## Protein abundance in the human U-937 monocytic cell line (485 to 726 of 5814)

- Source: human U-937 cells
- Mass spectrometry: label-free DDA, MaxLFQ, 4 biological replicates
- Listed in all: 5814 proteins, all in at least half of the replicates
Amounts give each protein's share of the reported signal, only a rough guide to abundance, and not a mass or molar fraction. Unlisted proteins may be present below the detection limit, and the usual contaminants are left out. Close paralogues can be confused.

- Structural maintenance of chromosomes flexible hinge domain-containing protein 1 (SMCHD1)	0.043%
- DNA damage-binding protein 1 (DDB1)	0.043%
- Chromobox protein homolog 3 (CBX3)	0.042%
- Lamina-associated polypeptide 2, isoform alpha (TMPO)	0.042%
- Glucose-6-phosphate 1-dehydrogenase (G6PD)	0.042%
- Cytosolic non-specific dipeptidase (CNDP2)	0.042%
- CCHC-type zinc finger nucleic acid binding protein (CNBP)	0.042%
- Unconventional myosin-Ig (MYO1G)	0.042%
- Serine/arginine repetitive matrix protein 2 (SRRM2)	0.042%
- Annexin A1 (ANXA1)	0.042%
- Heterogeneous nuclear ribonucleoprotein U-like protein 2 (HNRNPUL2)	0.042%
- Protein S100-A6 (S100A6)	0.042%
- Nascent polypeptide-associated complex subunit alpha, muscle-specific form (NACA)	0.042%
- Ras-related protein Rab-10 (RAB10)	0.042%
- Acyl-CoA-binding protein (DBI)	0.041%
- DnaJ homolog subfamily A member 1 (DNAJA1)	0.041%
- Vacuolar protein sorting-associated protein 35 (VPS35)	0.041%
- Delta(14)-sterol reductase LBR (LBR)	0.041%
- Ribosomal L1 domain-containing protein 1 (RSL1D1)	0.041%
- eIF5-mimic protein 1 (BZW2)	0.041%
- Bcl-2-associated transcription factor 1 (BCLAF1)	0.041%
- 26S proteasome non-ATPase regulatory subunit 3 (PSMD3)	0.041%
- Large ribosomal subunit protein eL29 (RPL29)	0.041%
- RNA-binding protein 14 (RBM14)	0.041%
- Proteasome subunit alpha type-3 (PSMA3)	0.041%
- Vesicle-fusing ATPase (NSF)	0.041%
- 26S proteasome regulatory subunit 4 (PSMC1)	0.041%
- Aconitate hydratase, mitochondrial (ACO2)	0.041%
- ATP-binding cassette sub-family F member 1 (ABCF1)	0.041%
- Threonine--tRNA ligase 1, cytoplasmic (TARS1)	0.041%
- DNA mismatch repair protein Msh6 (MSH6)	0.04%
- Transcription factor BTF3 (BTF3)	0.04%
- Transportin-1 (TNPO1)	0.04%
- U1 small nuclear ribonucleoprotein 70 kDa (SNRNP70)	0.04%
- Basigin (BSG)	0.04%
- Synaptic vesicle membrane protein VAT-1 homolog (VAT1)	0.04%
- EF-hand domain-containing protein D2 (EFHD2)	0.04%
- Ras-related protein Rap-1b (RAP1B/RAP1BL)	0.04%
- Aspartate aminotransferase, mitochondrial (GOT2)	0.039%
- 1,4-alpha-glucan-branching enzyme (GBE1)	0.039%
- FACT complex subunit SSRP1 (SSRP1)	0.039%
- Glutathione reductase, mitochondrial (GSR)	0.039%
- ADP/ATP translocase 2 (SLC25A5)	0.039%
- Platelet-activating factor acetylhydrolase IB subunit alpha1 (PAFAH1B3)	0.039%
- Lamin-B2 (LMNB2)	0.039%
- Ubiquitin-conjugating enzyme E2 N (UBE2N)	0.039%
- HLA class I histocompatibility antigen, A alpha chain (HLA-A)	0.039%
- Eukaryotic translation initiation factor 3 subunit F (EIF3F)	0.039%
- Splicing factor 3A subunit 3 (SF3A3)	0.039%
- Large ribosomal subunit protein P1 (RPLP1)	0.039%
- Large ribosomal subunit protein eL21 (RPL21)	0.039%
- Sister chromatid cohesion protein PDS5 homolog A (PDS5A)	0.039%
- Annexin A5 (ANXA5)	0.039%
- Protein LYRIC (MTDH)	0.038%
- Structural maintenance of chromosomes protein 2 (SMC2)	0.038%
- Cytochrome b-c1 complex subunit 2, mitochondrial (UQCRC2)	0.038%
- Small ribosomal subunit protein eS26 (RPS26/RPS26P11)	0.038%
- Double-stranded RNA-specific adenosine deaminase (ADAR)	0.038%
- Amino acid transporter heavy chain SLC3A2 (SLC3A2)	0.038%
- Flap endonuclease 1 (FEN1)	0.038%
- Eukaryotic translation initiation factor 3 subunit G (EIF3G)	0.038%
- Condensin complex subunit 1 (NCAPD2)	0.038%
- 26S proteasome non-ATPase regulatory subunit 7 (PSMD7)	0.038%
- Targeting protein for Xklp2 (TPX2)	0.038%
- Protein S100-P (S100P)	0.038%
- RNA-binding protein 8A (RBM8A)	0.037%
- Histone acetyltransferase type B catalytic subunit (HAT1)	0.037%
- Proteasome subunit beta type-1 (PSMB1)	0.037%
- Serine/threonine-protein kinase PAK 2 (PAK2)	0.037%
- Heat shock protein 75 kDa, mitochondrial (TRAP1)	0.037%
- General transcription factor II-I (GTF2I)	0.037%
- Protein phosphatase 1G (PPM1G)	0.037%
- Importin-4 (IPO4)	0.037%
- Barrier-to-autointegration factor (BANF1)	0.037%
- Host cell factor 1 (HCFC1)	0.037%
- Tyrosine-protein kinase BAZ1B (BAZ1B)	0.036%
- Importin-7 (IPO7)	0.036%
- SWI/SNF-related matrix-associated actin-dependent regulator of chromatin subfamily A member 5 (SMARCA5)	0.036%
- AP-1 complex subunit beta-1 (AP1B1)	0.036%
- Annexin A11 (ANXA11)	0.036%
- Thymidylate synthase (TYMS)	0.036%
- Aminopeptidase B (RNPEP)	0.036%
- Eukaryotic initiation factor 4A-III (EIF4A3)	0.036%
- Endoplasmic reticulum resident protein 29 (ERP29)	0.036%
- Farnesyl pyrophosphate synthase (FDPS)	0.036%
- Proteasome subunit alpha type-6 (PSMA6)	0.036%
- Actin-related protein 2/3 complex subunit 4 (ARPC4)	0.036%
- Treacle protein (TCOF1)	0.036%
- Phenylalanine--tRNA ligase beta subunit (FARSB)	0.036%
- Hsc70-interacting protein (ST13/ST13P5)	0.036%
- Thioredoxin-like protein 1 (TXNL1)	0.036%
- Protein arginine N-methyltransferase 1 (PRMT1)	0.036%
- 26S proteasome non-ATPase regulatory subunit 6 (PSMD6)	0.036%
- Dipeptidyl peptidase 1 (CTSC)	0.036%
- SUMO-activating enzyme subunit 1 (SAE1)	0.035%
- 26S proteasome regulatory subunit 7 (PSMC2)	0.035%
- Signal peptide peptidase (HM13)	0.035%
- Apoptotic chromatin condensation inducer 1 (ACIN1)	0.035%
- Alpha-soluble NSF attachment protein (NAPA)	0.035%
- SUMO-activating enzyme subunit 2 (UBA2)	0.035%
- Adenylosuccinate synthetase isozyme 2 (ADSS2)	0.035%
- Coatomer subunit gamma-1 (COPG1)	0.035%
- Coatomer subunit beta (COPB1)	0.035%
- Probable ATP-dependent RNA helicase DDX46 (DDX46)	0.035%
- Nucleoplasmin-3 (NPM3)	0.035%
- V-type proton ATPase catalytic subunit A (ATP6V1A)	0.035%
- LIM and SH3 domain protein 1 (LASP1)	0.035%
- Beta-2-microglobulin (B2M)	0.035%
- BOS complex subunit NOMO2 (NOMO2/NOMO3)	0.035%
- Acidic leucine-rich nuclear phosphoprotein 32 family member B (ANP32B)	0.035%
- SWI/SNF complex subunit SMARCC1 (SMARCC1)	0.035%
- ATP-dependent RNA helicase DDX18 (DDX18)	0.035%
- Proteasome subunit beta type-7 (PSMB7)	0.035%
- CYFIP-related Rac1 interactor B (CYRIB)	0.035%
- Interferon regulatory factor 2-binding protein 2 (IRF2BP2)	0.034%
- Cytoskeleton-associated protein 5 (CKAP5)	0.034%
- Ubiquitin-like FUBI-ribosomal protein eS30 fusion protein (FAU)	0.034%
- Signal recognition particle 14 kDa protein (SRP14)	0.034%
- Hematopoietic lineage cell-specific protein (HCLS1)	0.034%
- Cation-independent mannose-6-phosphate receptor (IGF2R)	0.034%
- Tubulin-specific chaperone A (TBCA)	0.034%
- Nuclear pore complex protein Nup93 (NUP93)	0.034%
- Peroxisomal multifunctional enzyme type 2 (HSD17B4)	0.034%
- Splicing factor U2AF 35 kDa subunit (U2AF1)	0.034%
- THO complex subunit 4 (ALYREF)	0.034%
- Glyoxalase domain-containing protein 4 (GLOD4)	0.034%
- Coatomer subunit beta' (COPB2)	0.034%
- Large ribosomal subunit protein eL33 (RPL35A)	0.034%
- Calumenin (CALU)	0.034%
- Ras GTPase-activating protein-binding protein 2 (G3BP2)	0.034%
- Heterogeneous nuclear ribonucleoprotein U-like protein 1 (HNRNPUL1)	0.033%
- Non-histone chromosomal protein HMG-14 (HMGN1)	0.033%
- Protein diaphanous homolog 1 (DIAPH1)	0.033%
- Cullin-4A (CUL4A)	0.033%
- Serine/arginine-rich splicing factor 2 (SRSF2)	0.033%
- Exosome complex exonuclease RRP44 (DIS3)	0.033%
- Kinectin (KTN1)	0.033%
- Dynamin-2 (DNM2)	0.033%
- RNA-splicing ligase RtcB homolog (RTCB)	0.033%
- Ubiquitin carboxyl-terminal hydrolase 7 (USP7)	0.033%
- RNA cytidine acetyltransferase (NAT10)	0.033%
- Tyrosine-protein kinase CSK (CSK)	0.033%
- Glutamate dehydrogenase 1, mitochondrial (GLUD1)	0.033%
- Vesicle-associated membrane protein 8 (VAMP8)	0.033%
- Regulator of chromosome condensation (RCC1)	0.033%
- Phenylalanine--tRNA ligase alpha subunit (FARSA)	0.033%
- Transformer-2 protein homolog beta (TRA2B)	0.032%
- Eukaryotic translation initiation factor 3 subunit D (EIF3D)	0.032%
- Rho guanine nucleotide exchange factor 2 (ARHGEF2)	0.032%
- Enhancer of rudimentary homolog (ERH)	0.032%
- RNA-binding protein 39 (RBM39)	0.032%
- Nuclear autoantigen Sp-100 (SP100)	0.032%
- Scaffold attachment factor B2 (SAFB2)	0.032%
- Activator of 90 kDa heat shock protein ATPase homolog 1 (AHSA1)	0.032%
- 28S rRNA (cytosine(4447)-C(5))-methyltransferase (NOP2)	0.032%
- Clustered mitochondria protein homolog (CLUH)	0.032%
- Heterochromatin protein 1-binding protein 3 (HP1BP3)	0.032%
- Metastasis-associated protein MTA2 (MTA2)	0.032%
- Programmed cell death protein 5 (PDCD5)	0.032%
- CTP synthase 1 (CTPS1)	0.031%
- 26S proteasome regulatory subunit 8 (PSMC5)	0.031%
- Ribosomal protein S6 kinase alpha-1 (RPS6KA1)	0.031%
- Importin subunit alpha-4 (KPNA3)	0.031%
- Ribosome-binding protein 1 (RRBP1)	0.031%
- Protein ERGIC-53 (LMAN1)	0.031%
- Zinc finger CCCH domain-containing protein 15 (ZC3H15)	0.031%
- Alkyldihydroxyacetonephosphate synthase, peroxisomal (AGPS)	0.031%
- Cytochrome b-c1 complex subunit 1, mitochondrial (UQCRC1)	0.031%
- Clathrin light chain A (CLTA)	0.031%
- Protein SGT1 homolog (SUGT1)	0.031%
- Growth factor receptor-bound protein 2 (GRB2)	0.031%
- Mitochondrial import receptor subunit TOM70 (TOMM70)	0.031%
- E3 ubiquitin-protein ligase UHRF1 (UHRF1)	0.03%
- Phosphoserine aminotransferase (PSAT1)	0.03%
- Cytochrome c oxidase subunit 5A, mitochondrial (COX5A)	0.03%
- Cell growth-regulating nucleolar protein (LYAR)	0.03%
- Ubiquitin-conjugating enzyme E2 L3 (UBE2L3)	0.03%
- Pinin (PNN)	0.03%
- Proteasome subunit alpha type-4 (PSMA4)	0.03%
- Tropomyosin alpha-4 chain (TPM4)	0.03%
- Eukaryotic translation initiation factor 4 gamma 2 (EIF4G2)	0.03%
- E3 ubiquitin-protein ligase UBR4 (UBR4)	0.03%
- BolA-like protein 2 (BOLA2)	0.03%
- Vigilin (HDLBP)	0.03%
- Adenosine kinase (ADK)	0.03%
- Costars family protein ABRACL (ABRACL)	0.03%
- Beta-hexosaminidase subunit alpha (HEXA)	0.03%
- Ubiquitin-associated protein 2-like (UBAP2L)	0.03%
- Actin-related protein 2/3 complex subunit 5 (ARPC5)	0.029%
- Cell division cycle 5-like protein (CDC5L)	0.029%
- U1 small nuclear ribonucleoprotein A (SNRPA)	0.029%
- Phosphopentomutase (PGM2)	0.029%
- UDP-glucose:glycoprotein glucosyltransferase 1 (UGGT1)	0.029%
- Mitotic checkpoint protein BUB3 (BUB3)	0.029%
- Dedicator of cytokinesis protein 2 (DOCK2)	0.029%
- Aminoacyl tRNA synthase complex-interacting multifunctional protein 2 (AIMP2)	0.029%
- Peptidyl-prolyl cis-trans isomerase FKBP1A (FKBP1A)	0.029%
- Glutaredoxin-3 (GLRX3)	0.029%
- Methionine--tRNA ligase, cytoplasmic (MARS1)	0.029%
- Serine/threonine-protein kinase VRK1 (VRK1)	0.029%
- Alcohol dehydrogenase class-3 (ADH5)	0.029%
- Puromycin-sensitive aminopeptidase (NPEPPS)	0.029%
- Heterogeneous nuclear ribonucleoprotein H3 (HNRNPH3)	0.029%
- Beta-hexosaminidase subunit beta (HEXB)	0.029%
- La-related protein 1 (LARP1)	0.029%
- Glutaminase kidney isoform, mitochondrial (GLS)	0.029%
- RAS protein activator like-3 (RASAL3)	0.028%
- Leukotriene A-4 hydrolase (LTA4H)	0.028%
- Complement component C1q receptor (CD93)	0.028%
- 14-3-3 protein eta (YWHAH)	0.028%
- 3-ketoacyl-CoA thiolase, mitochondrial (ACAA2)	0.028%
- Presequence protease, mitochondrial (PITRM1)	0.028%
- S-phase kinase-associated protein 1 (SKP1)	0.028%
- Sarcoplasmic/endoplasmic reticulum calcium ATPase 2 (ATP2A2)	0.028%
- Kinesin-1 heavy chain (KIF5B)	0.028%
- THO complex subunit 2 (THOC2)	0.028%
- Hexokinase-2 (HK2)	0.028%
- Solute carrier family 25 member 3 (SLC25A3)	0.028%
- Ribose-phosphate pyrophosphokinase 1 (PRPS1)	0.028%
- Succinate dehydrogenase [ubiquinone] flavoprotein subunit, mitochondrial (SDHA)	0.028%
- Exosome RNA helicase MTR4 (MTREX)	0.028%
- U2 snRNP-associated SURP motif-containing protein (U2SURP)	0.028%
- Isoleucine--tRNA ligase, mitochondrial (IARS2)	0.028%
- ATP synthase F(1) complex subunit gamma, mitochondrial (ATP5F1C)	0.028%
- Proteasome subunit beta type-2 (PSMB2)	0.028%
- Poly(U)-binding-splicing factor PUF60 (PUF60)	0.028%
- Ataxin-2-like protein (ATXN2L)	0.028%
- Very long-chain specific acyl-CoA dehydrogenase, mitochondrial (ACADVL)	0.028%
- Ras-related protein Rab-27A (RAB27A)	0.028%
- Proteasome subunit alpha type-2 (PSMA2)	0.028%
- Protein SON (SON)	0.028%
- Reticulon-4 (RTN4)	0.027%
- NHP2-like protein 1 (SNU13)	0.027%
- Histone H2A type 2-B (H2AC21)	0.027%
- Sorbitol dehydrogenase (SORD)	0.027%
- Histone deacetylase 1 (HDAC1)	0.027%
- GTP-binding protein 4 (GTPBP4)	0.027%
- Ubiquitin carboxyl-terminal hydrolase 5 (USP5)	0.027%
- Nucleobindin-2 (NUCB2)	0.027%
- WD repeat-containing protein 43 (WDR43)	0.027%
- V-type proton ATPase subunit B, brain isoform (ATP6V1B2)	0.027%
- Rho guanine nucleotide exchange factor 1 (ARHGEF1)	0.027%